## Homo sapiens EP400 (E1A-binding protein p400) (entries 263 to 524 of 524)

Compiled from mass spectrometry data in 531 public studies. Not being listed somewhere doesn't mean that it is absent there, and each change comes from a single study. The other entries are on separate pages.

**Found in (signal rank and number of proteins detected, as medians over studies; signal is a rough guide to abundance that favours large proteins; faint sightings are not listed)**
- NT2-D1 cells  rank 3400 of 5000 (1 study)
- PL-21 cells  rank 3600 of 5700 (1 study)
- OECM-1 cells  rank 3900 of 6700 (1 study)
- 2-cell embryo  rank 3800 of 6100 (1 study)
- breast tumor  rank 3400 of 4900 (1 study)
- head and neck squamous cell carcinoma tumor  rank 4700 of 9200 (1 study)
- SW1463 cells  rank 4500 of 8600 (1 study)
- A-498 cells  rank 4200 of 7400 (1 study)
- mesangial cells  rank 4100 of 6800 (1 study)
- HEK293T cells (Homo sapiens with Severe acute respiratory syndrome coronavirus 2)  rank 3600 of 5200 (1 study)
- LP-1 cells  rank 4400 of 8100 (1 study)
- DAOY cells  rank 4100 of 7000 (1 study)
- EGI-1 cells  rank 3800 of 5800 (1 study)
- pancreatic cancer cells  rank 3800 of 5900 (2 studies, 2400 to 5200)
- aortic endothelial cells  rank 4600 of 8600 (1 study)
- iPSC-derived microglia  rank 4100 of 6700 (2 studies, 3900 to 4300)
- endothelial colony forming cells  rank 4600 of 8300 (1 study)
- SD-1 cells  rank 3800 of 5700 (1 study)
- kidney endothelial cells  rank 4600 of 8500 (1 study)
- SNU-423 cells  rank 4100 of 6600 (1 study)
- H441 cells  rank 4400 of 7700 (2 studies, 3900 to 5000)
- patient-derived tumoroids  rank 4100 of 6600 (1 study)
- lung endothelial cells  rank 4700 of 8500 (1 study)
- HFFF2 cells  rank 4100 of 6700 (1 study)
- valve interstitial cells  rank 4400 of 7600 (1 study)
- SW480 cells  rank 4500 of 7900 (5 studies, 3200 to 5200)
- BT-474 cells  rank 4000 of 6100 (3 studies, 2800 to 4200)
- SET-2 cells  rank 4000 of 5900 (1 study)
- H460 cells  rank 4200 of 6500 (1 study)
- pancreas  rank 4100 of 6200 (1 study)
- germinal vesicle oocytes  rank 4000 of 6000 (1 study)
- colon organoids  rank 4500 of 7500 (1 study)
- BE(2)-C cells  rank 4500 of 7400 (1 study)
- HUVEC  rank 4900 of 8900 (2 studies, 4300 to 5600)
- SW620 cells  rank 4500 of 7200 (2 studies, 4300 to 4700)
- lymphoma cell lines  rank 5000 of 9100 (1 study)
- MelJuSo cells  rank 4300 of 6700 (1 study)
- colorectal tumor  rank 5300 of 10000 (1 study)
- liver endothelial cells  rank 4900 of 8400 (1 study)
- VL-17A cells  rank 4200 of 6100 (1 study)
- mobilized peripheral blood CD34+ cells  rank 4900 of 8300 (1 study)
- telencephalic organoids  rank 4100 of 5900 (1 study)
- SKM-1 cells  rank 4200 of 6000 (1 study)
- SK-MEL-2 cells  rank 4400 of 6600 (1 study)
- SK-MEL-147 cells  rank 4900 of 8000 (1 study)
- cardiac endothelial cells  rank 5000 of 8400 (1 study)
- osteoblasts  rank 4600 of 7100 (1 study)
- iPSC-derived astrocytes (Homo sapiens with JC polyomavirus)  rank 4800 of 7600 (1 study)
- leukemic stem/progenitor cells  rank 4900 of 7800 (1 study)
- EBC-1 cells  rank 4700 of 7100 (1 study)
- iPSC-derived midbrain progenitor cells  rank 4600 of 6700 (1 study)
- pancreatic islets  rank 4700 of 6900 (1 study)
- cholangiocytes  rank 4900 of 7500 (1 study)
- retinal pigment epithelium  rank 4800 of 7100 (1 study)
- pancreatic tumor  rank 5200 of 8200 (2 studies, 4700 to 5600)
- iPSC-derived endothelial cells  rank 4700 of 6700 (1 study)
- MFM223 and MDA-MB-231 cells  rank 4800 of 6900 (1 study)
- blood outgrowth endothelial cells  rank 5300 of 8300 (1 study)
- BLM cells  rank 5100 of 7700 (1 study)
- iPSC-derived retinal pigment epithelium  rank 5100 of 7600 (1 study)
- pancreatic neuroendocrine neoplasm  rank 4900 of 7000 (1 study)
- MEG-01 cells  rank 5200 of 7400 (1 study)
- iPSC-derived dopaminergic neurons  rank 5700 of 8800 (1 study)
- LPS141 cells  rank 5500 of 8200 (1 study)
- NCI-H2030 cells  rank 5400 of 7900 (1 study)
- HEK293 Flp-In cells  rank 5600 of 8400 (1 study)
- mammary xenograft tumor (Homo sapiens with Mus musculus)  rank 5500 of 8100 (1 study)
- NCI-H1975 cells  rank 5500 of 7900 (1 study)
- prefrontal cortex  rank 6000 of 8500 (1 study)

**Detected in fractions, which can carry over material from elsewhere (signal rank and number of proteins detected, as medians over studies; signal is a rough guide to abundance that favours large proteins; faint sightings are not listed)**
- Huh7 cells, nucleus  rank 300 of 4200 (1 study)
- RPE1 cells, chromatin  rank 380 of 4600 (1 study)
- ARH-77 cells, cell surface  rank 380 of 2500 (1 study)
- REH cells, nucleus  rank 290 of 1400 (1 study)
- HEK293 cells, chromatin  rank 600 of 4500 (1 study)
- fibroblasts, nucleus (Homo sapiens with Murine respirovirus)  rank 1100 of 6600 (1 study)
- fibroblasts, nucleus  rank 1100 of 6600 (1 study)
- HEK293F cells, nucleus  rank 1000 of 5100 (1 study)
- AMO-1 cells, cell surface  rank 780 of 2600 (1 study)
- KBM-7 cells, chromatin  rank 930 of 3200 (1 study)
- HCT116 cells, nucleus  rank 1200 of 4700 (1 study)
- foreskin fibroblasts, nucleus  rank 1200 of 4500 (1 study)

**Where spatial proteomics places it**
- nucleus  NCI-H1568 cells, NCI-H1975 cells, NCI-H727 cells, HEK293 cells, iNeurons
- chromatin  U2OS cells, A549 cells
- high-density nucleosol, including ribosome  HCC827 cells, MCF7 cells, U251 cells

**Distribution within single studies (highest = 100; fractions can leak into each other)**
- Kupffer cells 100, liver sinusoidal endothelial cells 43, hepatic stellate cells 8
- embryoid bodies 100, induced pluripotent stem cells 78, foreskin fibroblasts 51
- THP-1 cells 100, RS4;11 cells 92, ML-2 cells 91, Kasumi-1 cells 90, down to SKM-1 cells 32
- induced pluripotent stem cells 100, HUVEC 17, iPSC-derived endothelial cells 16
- Panc 10.05 cells 100, MIA PaCa-2 cells 37, PANC-1 cells 32, AsPC-1 cells 30, down to HPAC cells 21
- fractions of neural stem cells: nucleus 100, whole 23, cytosol 10
- fractions of HEK293T cells: microsomes 100, whole 81, REEP5-positive ER membrane vesicles 56

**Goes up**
- HIV-1 and SARS-CoV-2 co-infection vs mock — primary human brain astrocytes cultured from healthy cortical tissue — 1.6-fold (n=3)
- doxycycline-induced EWSR1-FLI1 knockdown vs untreated — human EW-7 Ewing sarcoma cells with doxycycline-inducible EWSR1-FLI1 shRNA — 2.3-fold (n=3)
- chronic heat stress 39 °C for 1 day vs 37 °C, wild type — human HEK293T cells — 1.7-fold (n=3)
- HCMV infection (48 h) vs mock, in wild-type cells — human HFF-1 foreskin fibroblasts — 1.9-fold (n=4)
- HCMV infection (72 h) vs mock, in wild-type cells — human HFF-1 foreskin fibroblasts — 2-fold (n=4)
- 25 µM mitragynine (24 h) vs DMSO vehicle — human HT-29 colorectal adenocarcinoma cells — 2.7-fold (n=5)
- 50 µM mitragynine (24 h) vs DMSO vehicle — human HT-29 colorectal adenocarcinoma cells — 3.5-fold (n=5)
- iPSC 201B7 vs parental dermal fibroblasts — human induced pluripotent stem cells 201B7 vs human dermal fibroblasts HDF1388 in culture — 3.3-fold (n=3)
- day 7 of differentiation vs day 0 iPSCs — human Ff-I01 iPSCs differentiated into hepatocyte-like cells in 2D culture — 1.4-fold (n=3)
- day 9 of differentiation vs day 0 iPSCs — human Ff-I01 iPSCs differentiated into hepatocyte-like cells in 2D culture — 1.3-fold (n=3)
- activation for 6 h vs unstimulated — human Jurkat T cells — 1.8-fold (n=3)
- hypoxia (1% O2, 48 h) then 5-day normoxic recovery vs normoxia at day 25 — iPSC-derived kidney organoids at day 25 of differentiation — 1.6-fold (n=4)
- hepatocellular carcinoma tumor vs adjacent non-tumor tissue — liver tissue from patients with hepatocellular carcinoma — 2.2-fold (n=124)
- MALAT1 knockdown vs negative control — human LM3 hepatocellular carcinoma cells — 2-fold (n=3)
- large cell neuroendocrine carcinoma vs adenocarcinoma — early-stage non-small cell lung cancer tumours — 1.3-fold (n=10)
- retinoic acid (7 days) vs vehicle — human SH-SY5Y neuroblastoma cells — 1.7-fold (n=3)

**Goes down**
- long-term zinc treatment vs untreated — human 22Rv1 prostate cancer cells — 2.7-fold (n=3)
- PeS-9 (4 µM, 48 h) vs DMSO vehicle — human 22Rv1 prostate cancer cells — 2-fold (n=3)
- gemcitabine (20 nM, 24 h) vs untreated — human A375 melanoma cells — 1.8-fold (n=3)
- EBV infection (4 days) vs uninfected — primary B cells isolated from human peripheral blood and cultured — 1.7-fold (n=3)
- EBV infection (7 days) vs uninfected — primary B cells isolated from human peripheral blood and cultured — 1.8-fold (n=3)
- EBV infection (14 days) vs uninfected — primary B cells isolated from human peripheral blood and cultured — 1.9-fold (n=3)
- EBV infection (28 days) vs uninfected — primary B cells isolated from human peripheral blood and cultured — 2-fold (n=3)
- cortical organoids (IDMA medium) vs undifferentiated iPSCs — 10-week cortical organoids differentiated from human induced pluripotent stem cells vs human induced pluripotent stem cells (UCLiOO017-A-1 line) — 9.6-fold (n=3)
- cortical organoids (BrainPhys medium) vs undifferentiated iPSCs — 10-week cortical organoids differentiated from human induced pluripotent stem cells vs human induced pluripotent stem cells (UCLiOO017-A-1 line) — 28-fold (n=3)
- 5 µM FRB44 vs untreated — patient-derived GNS166 glioma stem cells cultured as adherent neural stem cell cultures — 2.4-fold (n=4)
- 5 µM FRB56 vs untreated — patient-derived GNS166 glioma stem cells cultured as adherent neural stem cell cultures — 2.3-fold (n=4)
- 14 days on 2D polystyrene vs day 0 — CD34-positive hematopoietic stem cells from mobilized peripheral blood of healthy donors, expanded in vitro — 2.1-fold (n=4)
- 14 days on 3D PDMS scaffolds vs day 0 — CD34-positive hematopoietic stem cells from mobilized peripheral blood of healthy donors, expanded in vitro — 2.3-fold (n=4)
- Zika virus infection vs mock, in empty-vector control cells — human Huh7.5 hepatoma cells transduced with lentivirus — 1.8-fold (n=4)
- replicative senescent vs proliferative — NP-40-insoluble fraction of human IMR90 lung fibroblasts — 1.6-fold (n=4)
- replicative senescent vs proliferative, both ATP-supplemented — NP-40-insoluble fraction of human IMR90 lung fibroblasts — 1.5-fold (n=4)
- Inflachromene (5 days) vs untreated — proliferative early-passage human IMR90 lung fibroblasts — 1.8-fold (n=3)
- DMAG-17 (3 days) vs untreated — proliferative early-passage human IMR90 lung fibroblasts — 1.6-fold (n=3)
- induced hepatocytes vs iPSCs, both control — induced hepatocytes differentiated from human iPSCs in culture vs human induced pluripotent stem cells — 1.8-fold (n=5)
- day 60 vs day 5 of maturation, wild type — human iPSC-derived cardiomyocytes — 5-fold (n=3)
- iPSC-derived endothelial cells (day 21) vs undifferentiated iPSCs — human iPSC-derived endothelial cells vs human induced pluripotent stem cells — 5.1-fold (n=3)
- day 17 of differentiation vs day 0 — human induced pluripotent stem cells differentiated into keratinocytes in culture — 2-fold (n=5)
- day 14 of neuronal differentiation vs undifferentiated iPSCs — human KOLF2.1J iPSCs differentiated into neurons in culture — 1.6-fold (n=5)
- day 21 of neuronal differentiation vs undifferentiated iPSCs — human KOLF2.1J iPSCs differentiated into neurons in culture — 1.7-fold (n=5)
- day 28 of neuronal differentiation vs undifferentiated iPSCs — human KOLF2.1J iPSCs differentiated into neurons in culture — 2.1-fold (n=5)
- day 21 of differentiation vs day 0 iPSCs — human Ff-I01 iPSCs differentiated into hepatocyte-like cells in 2D culture — 1.4-fold (n=3)
- heat shock (0 h recovery) vs mock shock — NP-40-soluble proteins of human K562 cells — 1.3-fold (n=3)
- 10 nM R1881 vs ethanol vehicle — human LNCaP cells grown in charcoal-stripped serum medium — 1.6-fold (n=3)
- co-culture with neural progenitor cells vs spheroids alone — human MCF-7 breast cancer cells FACS-sorted from 3D spheroids — 1.4-fold (n=4)
- STARD7 shRNA knockdown vs control shRNA — human MCF7 breast cancer cells — 2.1-fold (n=3)
- palbociclib (7 days) vs DMSO, in serum-containing medium — human MDA-MB-231 breast cancer cells — 1.6-fold (n=2)
- palbociclib (7 days) vs DMSO, serum-free medium for the last 24 h — human MDA-MB-231 breast cancer cells — 1.6-fold (n=3)
- radioresistant vs parental (radiosensitive) — human MDA-MB-231 triple-negative breast cancer cells — 1.7-fold (n=3)
- MEK inhibitor (72 h) vs DMSO — human high-grade serous ovarian cancer cells — quantified only in DMSO (n=3)
- RMC-7977 (168 h) vs DMSO — human PANC-1 pancreatic cancer cells — 1.6-fold (n=3)
- JWJ-01-306 (5 days) vs DMSO — human pancreatic ductal adenocarcinoma cells — 1.6-fold (n=3)
- day 8 vs day 0 of neuronal induction, 2D culture — human ReNcell neural stem cells differentiated into neurons — 1.3-fold (n=2)
- day 18 vs day 0 of neuronal induction, 2D culture — human ReNcell neural stem cells differentiated into neurons — 1.7-fold (n=2)
- palbociclib 6 days vs 2 days — human RPE1 cells arrested in G1 with palbociclib — 2-fold (n=3)
- enlarged cells vs contact-inhibited cells, both in palbociclib for 6 days — human RPE1 cells arrested in G1 with palbociclib — 1.7-fold (n=3)
- differentiation for 10 days vs undifferentiated, wild type — human SH-SY5Y neuroblastoma cells — 1.8-fold (n=3)
- 20 nm ammonium gold nanoparticles (15 µg/mL, 24 h) vs untreated — undifferentiated human THP-1 monocytic cells — 2.9-fold (n=3)
- Semliki Forest virus infection vs mock — human THP-1 cells — 1.7-fold (n=4)
- 39 °C vs 37 °C in non-silencing control cells — human U-2 OS osteosarcoma cells — quantified only in control 37 °C (n=4)
- 1 mM glyoxal (48 h) vs untreated — primary human umbilical vein endothelial cells (HUVEC) — 1.7-fold (n=4)
- aging vs control — human WI-38 fibroblast cells — 2.9-fold

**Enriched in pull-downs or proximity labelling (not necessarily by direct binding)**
- BRD9-TurboID vs mCherry-TurboID control — streptavidin pull-downs of biotinylated proteins from human A549 cells expressing BRD9-TurboID vs streptavidin pull-downs of biotinylated proteins from human A549 cells expressing mCherry-TurboID — 29-fold (n=3)
- BirA*-TLK2 pull-down vs BirA* alone — streptavidin pull-downs of biotinylated proteins from human AD-293 cells transiently expressing BirA* fusions, grown with biotin — 3.6-fold (n=9)
- PU.1-BirA vs NLS-BirA — BirA fusion streptavidin pull-downs from human CTV-1 cells — 2.8-fold (n=3)
- PU.1 ΔQ-BirA vs NLS-BirA — BirA fusion streptavidin pull-downs from human CTV-1 cells — 2.5-fold (n=3)
- BirA*-GR pull-down vs BirA* alone, both with dexamethasone — BioID streptavidin pull-downs of BirA*-GR from human Flp-In T-REx 293 cells vs streptavidin pull-downs of BirA* control from human Flp-In T-REx 293 cells — 81-fold (n=2)
- BirA*-FTO pull-down vs NLS-BirA* — streptavidin BioID pull-downs from human HEK293 T-REx Flp-In cells — 2.2-fold (n=4)
- BirA*-CAPAM pull-down vs NLS-BirA* — streptavidin BioID pull-downs from human HEK293 T-REx Flp-In cells — 2-fold (n=3)
- METTL3-BirA* (C-terminal) pull-down vs NLS-BirA* — streptavidin BioID pull-downs from human HEK293 T-REx Flp-In cells — 2.3-fold (n=4)
- BirA*-METTL3 (N-terminal) pull-down vs NLS-BirA* — streptavidin BioID pull-downs from human HEK293 T-REx Flp-In cells — 2.2-fold (n=4)
- BirA-ADAR1 p110 EAA mutant vs BirA-GFP, untreated — BioID proximity-labeling pull-downs from human Flp-In T-REx 293 cells — quantified only in p110 EAA untreated (n=3)
- BirA-ADAR1 p110 EAA mutant vs BirA-GFP, both interferon alpha 2a treated — BioID proximity-labeling pull-downs from human Flp-In T-REx 293 cells — quantified only in p110 EAA IFN (n=3)
- base-edited endogenous p53-BirA* fusion vs uncut T2A-BirA* cells (no guide RNA) — streptavidin pull-downs from human HCT116 cells — 24-fold (n=3)
- EPOP L40A pull-down vs GFP alone — anti-FLAG pull-downs from human HEK293 cells stably expressing FLAG-HA-EPOP vs anti-FLAG pull-downs from human HEK293 cells stably expressing FLAG-HA-GFP — 4.2-fold (n=4)
- EPOP C-terminal mutant pull-down vs GFP alone — anti-FLAG pull-downs from human HEK293 cells stably expressing FLAG-HA-EPOP vs anti-FLAG pull-downs from human HEK293 cells stably expressing FLAG-HA-GFP — 2.7-fold (n=4)
- EHMT2-BirA*Flag pull-down vs BirA*Flag alone — streptavidin pull-downs from human HEK293 cells — 10-fold (n=3)
- BirA*Flag-tLT330 pull-down vs BirA*Flag alone — streptavidin pull-downs from human HEK293 cells — 7.1-fold (n=3)
- tLT330-BirA*Flag pull-down vs BirA*Flag alone — streptavidin pull-downs from human HEK293 cells — 7.2-fold (n=3)
- anti-CCT3 IP vs mock IgG IP, nuclear fraction — pull-downs from the nuclear fraction of DSP-crosslinked human HEK293-F cells — quantified only in nucleus CCT3 (n=4)
- GlcNAz labeling vs no GlcNAz — GlcNAz click-chemistry pull-downs from human HEK293T cells — 5.1-fold (n=3)
- BirA*-CoREST1 pull-down vs BirA*-NLS — streptavidin pull-downs from human HEK293T cells transiently expressing BirA* fusion proteins — 2.5-fold (n=3)
- N-terminal BirA-PAX3-FOXO1 proximity labelling vs BirA alone — streptavidin pull-downs of biotinylated proteins from human HEK293T cells — 2.5-fold (n=4)
- C-terminal BirA-PAX3-FOXO1 proximity labelling vs BirA alone — streptavidin pull-downs of biotinylated proteins from human HEK293T cells — 4.2-fold (n=4)
- organic solvent extraction followed by Ti4+-IMAC capture vs total cell lysate — human 293T cells — quantified only in Ti4+-IMAC capture (n=3)
- ZBTB11-GFP pull-down vs GFP alone — anti-GFP chromatin pull-downs from human HEK293T cells with doxycycline-induced GFP-tagged protein — quantified only in ZBTB11-GFP (n=2)
- BioID-Myc-EYA4 pull-down vs BioID-Myc alone — streptavidin pull-downs of biotinylated proteins from human HEK293T cells expressing BioID-Myc constructs — 3.3-fold (n=4)
- TurboID-FOXL1 pull-down vs TurboID alone — streptavidin pull-downs from human 293T cells expressing TurboID — 7-fold (n=3)
- VPS72 antibody IP vs GFP antibody IP — native mononucleosome chromatin immunoprecipitates from human HEK293T cells — quantified only in VPS72 IP (n=2)
- anti-DCAF1 pull-down vs IgG pull-down, VPR08 (150)-treated cells — immunoprecipitates from human JJN3 myeloma cells — 2.6-fold (n=3)
- BirA-TAZ pull-down vs BirA empty — streptavidin BioID pull-downs from human LX-2 hepatic stellate cells — quantified only in BirA-TAZ (n=3)
- MAF long isoform-BioID2-HA pull-down vs myc-BioID2 alone — streptavidin pull-downs of biotinylated proteins from human MCF7 cells — 59-fold (n=2)
- MAF short isoform-BioID2-HA pull-down vs myc-BioID2 alone — streptavidin pull-downs of biotinylated proteins from human MCF7 cells — 57-fold (n=2)
- myc-BioID2-MAF long isoform pull-down vs myc-BioID2 alone — streptavidin pull-downs of biotinylated proteins from human MCF7 cells — 75-fold (n=2)
- myc-BioID2-MAF short isoform pull-down vs myc-BioID2 alone — streptavidin pull-downs of biotinylated proteins from human MCF7 cells — 86-fold (n=2)
- IFNAR2-TurboID vs Lyn11-GFP-TurboID, both with IFN-α2 for 60 min — streptavidin pull-downs of biotinylated proteins from human MRC-5/hTERT lung fibroblasts expressing TurboID fusions — quantified only in IFNAR2 60 min (n=3)
- IRF9-TurboID vs TurboID-GFP, both with IFN-α2 for 20 min — streptavidin pull-downs of biotinylated proteins from human MRC-5/hTERT lung fibroblasts expressing TurboID fusions — 53-fold (n=3)
- C/EBPα p42-BirA vs BirA alone — neutravidin pull-downs of biotinylated proteins from human NB4 cells expressing BirA ligase — 7.9-fold (n=8)
- C/EBPα p30-BirA vs BirA alone — neutravidin pull-downs of biotinylated proteins from human NB4 cells expressing BirA ligase — 2.7-fold (n=4)
- BirA-KINDLIN3 vs wild type, both with biotin — streptavidin pull-downs from human NB4 promyelocytic leukemia cells differentiated with ATRA for 7 days — 4.2-fold (n=3)
- Ac4GalNAz-labelled pull-down vs vehicle (DMSO) pull-down — streptavidin pull-downs of newly synthesized extracellular matrix proteins from human NCI-H358 lung carcinoma cells grown in decellularized rat lung scaffolds — quantified only in scaffold Ac4GalNAz (n=3)
- Ac4GalNAz-labelled pull-down vs vehicle (DMSO) pull-down — streptavidin pull-downs of newly synthesized extracellular matrix proteins from human NCI-H358 lung carcinoma cell tumoroids — quantified only in tumoroid Ac4GalNAz (n=4)
- TurboID-TRIM52 pull-down vs TurboID-EGFP pull-down, both untreated — streptavidin pull-downs of biotinylated proteins from human RKO cells expressing TurboID-TRIM52 vs streptavidin pull-downs of biotinylated proteins from human RKO cells expressing TurboID-EGFP — 2.5-fold (n=3)
- TurboID-PML wild type vs TurboID alone — streptavidin pull-downs from human U2OS cell lines stably expressing TurboID constructs — quantified only in PML WT (n=3)
- TurboID-PML 3MAS mutant vs TurboID alone — streptavidin pull-downs from human U2OS cell lines stably expressing TurboID constructs — quantified only in PML 3MAS (n=3)
- TurboID-PML wild type vs TurboID alone, both with arsenic trioxide — streptavidin pull-downs from human U2OS cell lines stably expressing TurboID constructs — quantified only in PML WT ATO (n=3)
- myc-BirA*-TLE1 proximity labelling vs myc-BirA* alone — streptavidin pull-downs from human U2OS cells expressing myc-BirA* constructs — 20-fold (n=2)
- myc-BirA*-TLE3 proximity labelling vs myc-BirA* alone — streptavidin pull-downs from human U2OS cells expressing myc-BirA* constructs — 5.4-fold (n=2)
- SUMO2/3 pull-down vs IgG control pull-down, vehicle-treated — RIME chromatin pull-downs from human VCaP cells — quantified only in SUMO DMSO vehicle (n=3)

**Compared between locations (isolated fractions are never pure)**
- blood outgrowth endothelial cells vs umbilical vein endothelial cells, both untreated — Homo sapiens — 1.7-fold lower (n=3)
- nucleus vs cytosol, resting cells — Homo sapiens CD4+ T cells — 11-fold higher (n=3)
- nucleus vs cytoplasm in mock-infected cells — Homo sapiens cultured cells — quantified only in mock nucleus (n=4)
- fibroblasts vs iPSCs — Homo sapiens — 1.5-fold lower (n=3)
- nuclear vs cytoplasmic fraction, mock-infected — Homo sapiens foreskin fibroblasts — quantified only in Nucleus mock (n=3)
- nuclear fraction vs cytoplasmic fraction — Homo sapiens HEK293F cells — 15-fold higher (n=4)
- microsomes vs cell lysate — human HEK293T cells expressing cleavable epitope-tagged SEC61b — 1.5-fold higher (n=3)
- HLE cells vs PH5CH hepatocytes — Homo sapiens — 1.7-fold lower (n=3)
- HUVECs vs iPSCs — Homo sapiens — 5.5-fold lower (n=3)
- nucleus vs whole cell input — human neural stem cells — 4.3-fold higher (n=4)
- nucleus vs cytosol — human neural stem cells — 8.7-fold higher (n=4)
- RKO cells vs iPSCs — Homo sapiens — 1.6-fold lower (n=3)

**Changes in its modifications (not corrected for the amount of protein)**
- K345 acetylation (Q96L91): MS-275 (3 µM, 24 h) vs untreated — human HAP1 cells — 1.5-fold lower (n=3)
- K733 acetylation (Q96L91): MS-275 (3 µM, 24 h) vs untreated — human HAP1 cells — 2.4-fold lower (n=3)
- S1547 phosphorylation (Q96L91): 10% serum (10 min) vs untreated — human DLD-1 cells — 1.8-fold lower (n=4)
- S1547 phosphorylation (Q96L91): LB-100 (4 µM, 12 h) vs untreated — human SW-480 colorectal adenocarcinoma cells — 2.2-fold higher (n=4)
- S1728 phosphorylation (Q96L91): HBSS starvation (1 h) vs fed DMEM — human A549 cells — 3.7-fold higher (n=6)
- S1728 phosphorylation (Q96L91): rapamycin (1 h) vs untreated in DMEM — human A549 cells — 2.6-fold higher (n=6)
- S1728 phosphorylation (Q96L91): 10% serum (10 min) vs untreated — human HepG2 cells — 1.9-fold lower (n=4)
- S1732 phosphorylation (Q96L91): hypoxia and glucose deprivation vs normoxia and glucose-replete — human 5637 bladder cancer cells — 1.8-fold higher (n=3)
- S1732 phosphorylation (Q96L91): MRTX1257 (24 h) vs DMSO — human NCI-H358 lung cancer cells — 1.3-fold higher (n=4)
- S1732 phosphorylation (Q96L91): Salmonella infection (30 min) vs uninfected — human HCT116 cells — 1.7-fold higher (n=3)
- S1732 phosphorylation (Q96L91): Salmonella infection (2 h) vs uninfected — human HCT116 cells — 1.6-fold higher (n=3)
- S1732 phosphorylation (Q96L91): USP7 inhibitor (2 h) vs untreated — human retinal pigment epithelial cells — 1.6-fold higher (n=3)
- S1732 phosphorylation (Q96L91): USP7 inhibitor (4 h) vs untreated — human retinal pigment epithelial cells — 1.7-fold higher (n=2)
- S1732 phosphorylation (Q96L91): SCF (30 min) vs untreated — human skin-derived mast cells cultured from skin — 2.1-fold lower (n=3)
- S1732 phosphorylation (Q96L91): SCF (30 min) vs untreated — human skin-derived mast cells cultured from foreskin tissue — 2.1-fold lower (n=3)
- S1732 phosphorylation (Q96L91): 4 days vs 0 min of differentiation — human pluripotent stem cells differentiating into cerebral organoids — 1.6-fold higher (n=4)
- S1732 phosphorylation (Q96L91): 8 days vs 0 min of differentiation — human pluripotent stem cells differentiating into cerebral organoids — 1.6-fold higher (n=4)
- S2656 phosphorylation (Q96L91): 30 min anti-IgM stimulation vs unstimulated, both with DMSO solvent — human BL-2 Burkitt lymphoma cells — 1.4-fold lower (n=2)
- S315 phosphorylation (Q96L91): 10% serum (10 min) vs untreated — human cardiac myocytes (HCM) in culture — 1.9-fold higher (n=4)
- S315 phosphorylation (Q96L91): 10% serum (10 min) vs untreated — human DLD-1 cells — 140-fold higher (n=4)
- S315 phosphorylation (Q96L91): 10% serum (10 min) vs untreated — human MIA PaCa-2 cells — 4.4-fold higher (n=4)
- S315 phosphorylation (Q96L91): DYRK1A(WT)-SFB overexpression vs parental — human RPE-1 retinal pigment epithelial cells — 1.7-fold higher (n=4)
- S315 phosphorylation (Q96L91): kinase-dead DYRK1A(K188R)-SFB vs wild-type DYRK1A-SFB overexpression — human RPE-1 retinal pigment epithelial cells — 1.9-fold lower (n=4)
- S721 phosphorylation (Q96L91): 10% serum (10 min) vs untreated — human BT-474 cells — 4.7-fold higher (n=4)
- S721 phosphorylation (Q96L91): 4 days vs 0 min of differentiation — human pluripotent stem cells differentiating into cerebral organoids — 1.4-fold higher (n=4)
- S721 phosphorylation (Q96L91): 8 days vs 0 min of differentiation — human pluripotent stem cells differentiating into cerebral organoids — 1.3-fold higher (n=4)
- S722 phosphorylation (Q96L91): vvDD-IL2 vaccinia virus infection vs mock — human PANC-1 pancreatic carcinoma cells — 1.4-fold lower (n=4)
- S722 phosphorylation (Q96L91): LB-100 (4 µM, 12 h) vs untreated — human SW-480 colorectal adenocarcinoma cells — 1.6-fold lower (n=4)
- S729 phosphorylation (Q96L91): copanlisib plus subasumstat (24 h) vs vehicle control (24 h) — human pancreatic ductal adenocarcinoma cells — 1.6-fold higher (n=3)
- S736 phosphorylation (Q96L91): cisplatin for 24 h vs untreated, V5 control cells — human OVCAR5 ovarian cancer cells — 3.1-fold lower (n=4)
- S736 phosphorylation (Q96L91): cisplatin for 24 h vs untreated, V5-CT45 cells — human OVCAR5 ovarian cancer cells — 3.2-fold lower (n=4)
- S736 phosphorylation (Q96L91): okadaic acid vs untreated — human retinal pigment epithelial cells — 1.4-fold lower (n=3)
- S736 phosphorylation (Q96L91): DYRK1A(WT)-SFB overexpression vs parental — human RPE-1 retinal pigment epithelial cells — 1.6-fold lower (n=4)
- S736 phosphorylation (Q96L91): kinase-dead DYRK1A(K188R)-SFB vs wild-type DYRK1A-SFB overexpression — human RPE-1 retinal pigment epithelial cells — 1.4-fold higher (n=4)
- S736 phosphorylation (Q96L91): 1 day vs 0 min of differentiation — human pluripotent stem cells differentiating into cerebral organoids — 1.3-fold higher (n=4)
- S736 phosphorylation (Q96L91): LB-100 (4 µM, 12 h) vs untreated — human SW-480 colorectal adenocarcinoma cells — 1.9-fold lower (n=4)
- T1010 and/or S1011 phosphorylation (Q96L91): DYRK1B-SFB overexpression (doxycycline, 36 h) vs DYRK1B control line — human RPE1 epithelial cells — 1.6-fold lower (n=2)
- T1624 phosphorylation (Q96L91): USP7 inhibitor (4 h) vs untreated — human retinal pigment epithelial cells — 1.4-fold higher (n=2)
- T1624 phosphorylation (Q96L91): okadaic acid vs untreated — human retinal pigment epithelial cells — 2.2-fold higher (n=3)
- T1726 phosphorylation (Q96L91): copanlisib (24 h) vs vehicle control (24 h) — human pancreatic ductal adenocarcinoma cells — 2.3-fold higher (n=3)
- T1726 phosphorylation (Q96L91): copanlisib plus subasumstat (24 h) vs vehicle control (24 h) — human pancreatic ductal adenocarcinoma cells — 2.3-fold higher (n=3)
- T2294 phosphorylation (Q96L91): 1 day vs 0 min of differentiation — human pluripotent stem cells differentiating into cerebral organoids — 1.4-fold lower (n=4)
- T2294 phosphorylation (Q96L91): 4 days vs 0 min of differentiation — human pluripotent stem cells differentiating into cerebral organoids — 2.5-fold lower (n=4)
- T2294 phosphorylation (Q96L91): 8 days vs 0 min of differentiation — human pluripotent stem cells differentiating into cerebral organoids — 2.3-fold lower (n=4)
- T2322 phosphorylation (Q96L91): 30 min anti-IgM stimulation vs unstimulated, both with DMSO solvent — human BL-2 Burkitt lymphoma cells — 2.1-fold lower (n=2)
- T2813 phosphorylation (Q96L91): 30 min anti-IgM stimulation vs unstimulated, both with DMSO solvent — human BL-2 Burkitt lymphoma cells — 1.7-fold lower (n=2)
- T2813 phosphorylation (Q96L91): LB-100 (4 µM, 12 h) vs untreated — human SW-480 colorectal adenocarcinoma cells — 2.2-fold higher (n=4)
- T3152 phosphorylation (Q96L91): 10% serum (10 min) vs untreated — human MIA PaCa-2 cells — 32-fold lower (n=4)
- T3152 phosphorylation (Q96L91): LB-100 (4 µM, 12 h) vs untreated — human SW-480 colorectal adenocarcinoma cells — 1.5-fold lower (n=4)
- T3154 phosphorylation (Q96L91): vvDD-IL2 vaccinia virus infection vs mock — human PANC-1 pancreatic carcinoma cells — 1.4-fold lower (n=4)